**Xenopus laevis LOC108716102 (Heat shock protein HSP 90-beta isoform X1) [A0A8J1KMK0]**

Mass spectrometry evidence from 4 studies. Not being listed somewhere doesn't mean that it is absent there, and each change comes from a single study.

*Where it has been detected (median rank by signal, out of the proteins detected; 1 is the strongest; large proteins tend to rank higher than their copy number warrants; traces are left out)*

- oocytes | no. 27 of 5100 (1 study)
- animal cap blastomeres | no. 76 of 740 (1 study)

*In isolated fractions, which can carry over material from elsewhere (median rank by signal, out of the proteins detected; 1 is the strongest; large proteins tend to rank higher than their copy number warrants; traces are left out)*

- egg extract, chromatin | no. 310 of 1200 (1 study)
- egg extract, sucrose gradient fraction | no. 570 of 2000 (1 study)

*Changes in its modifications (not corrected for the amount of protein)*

- S702 phosphorylation (A0A8J1KMK0): Gwl depletion vs control antibody, 4 h after germinal vesicle breakdown — progesterone-matured Xenopus laevis oocytes injected with HA-TRIM21 mRNA — 10× lower (n=5)
- T701 phosphorylation (A0A8J1KMK0): Gwl depletion vs control antibody, 4 h after germinal vesicle breakdown — progesterone-matured Xenopus laevis oocytes injected with HA-TRIM21 mRNA — quantified only in control GVBD+4h (n=5)